== Phospholipids in wild-type human iPSC-derived brain organoids at one month (negative-mode LC-MS) ==

Brain organoids grown from unedited human iPSCs were collected after one month as the reference for glioblastoma-mutant organoids. Lipids were extracted from whole organoids and analysed by LC-MS in negative ion mode. This mode detects mainly anionic and ethanolamine phospholipids: PE, PI, PS, PG, PA and their lyso forms.

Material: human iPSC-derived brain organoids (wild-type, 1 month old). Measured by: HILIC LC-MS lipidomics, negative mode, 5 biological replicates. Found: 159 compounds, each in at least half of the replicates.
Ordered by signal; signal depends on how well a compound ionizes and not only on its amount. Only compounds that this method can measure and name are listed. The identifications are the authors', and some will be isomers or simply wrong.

PE 36:2; PI 38:4; PS 36:1; PI 38:3; PE O-34:2; PE O-38:4; PE 34:1; PE 36:1; PE O-38:5; PE 38:4; PE O-36:2; LPE 18:1; PE O-36:3.
PE 38:3; PE O-40:4; PE 38:5; LPE 20:4; PE 34:2; PE O-38:6; PE O-36:5; PE 40:4; PE O-36:4; PS 36:2; LPE 20:3; PE O-38:3; LPE 16:0.
PS 40:4; PE 38:2; PS 40:3; PE 36:3; PE 40:3; PE O-40:6; PI 38:5; PS 38:3; PE O-40:8; PE O-38:2; PS 38:2; PE O-38:7; PS 34:1.
PS 38:4; PE O-40:7; PI 36:2; PE 32:1; LPE 22:6; PE 40:7; PG 36:2; PS 40:5; PS 40:6; PE 40:5; PI 36:3; PE O-32:1; PE 38:6.
PE O-34:1; PE O-40:3; PE 40:6; PI 38:2; PE 36:4; LPE 22:5; PE O-34:3; PS 36:0; PE 38:1; PI 40:4; PE O-36:1; PG 34:1; PS 40:2.
PE 34:0; LPE 18:0; PG 40:7; PI 34:1; PS 38:1; PE O-32:2; PI 34:0; LPE 16:1; PE 32:2; PG 36:3; PI 34:2; PE 40:2; PE O-36:6.
PS 34:0; PI 40:5; LPA 18:3; PS 36:3; PI 36:4; PG 38:3; PI 36:1; PE O-40:2; PE 34:3; PE 32:0; PE 36:5; PG 38:4; PI 40:3.
LPE 18:2; LPE 20:5; PE O-34:4; PG 40:8; PE 38:7; PE O-38:1; PG 38:5; PE 30:1; PG 40:6; PS 34:2; PG 34:2; PI 40:6; LPE 14:0.
LPE O-18:2; LPE O-16:1; LPE O-18:1; PE 30:0; LPI 18:0; PE 40:8; PE 34:4; LPI 20:3; LPS 18:1; PE O-34:0; LPS 18:0; PG 40:5; PE 36:6.
PE O-32:3; PG 36:1; LPI 16:1; PG 40:4; LPG 18:1; LPI 18:1; PG 38:7; PG 34:3; PG 38:2; LPI 16:0; PG 38:6; PG 32:1; PG 40:9.
PS 38:0; LPI 20:4; LPE 18:3; PE 28:0; PG 38:8; PS 40:1; PA 34:1; LPE 20:0; PE O-40:1; LPI 18:3; PA 36:1; LPI 18:2; PA 36:2.
PA 38:3; PA 32:0; LPG 18:2; LPG 22:6; PE 34:5; LPE O-18:0; LPE O-16:0; PE 40:9; PA 34:0; LPG 20:4; LPG 20:3; LPE 22:0; LPG 22:5.
LPG 18:0; PS 40:0: seen in 4 of 5; PE 38:8.

Phosphatidylethanolamines dominate, led by PE 36:2, alongside arachidonate-type species such as PI 38:4 and PE 38:4. Ether-linked PE (for example PE O-34:2, O-38:4 and O-38:5), most likely plasmalogens, is abundant, which fits neural membranes.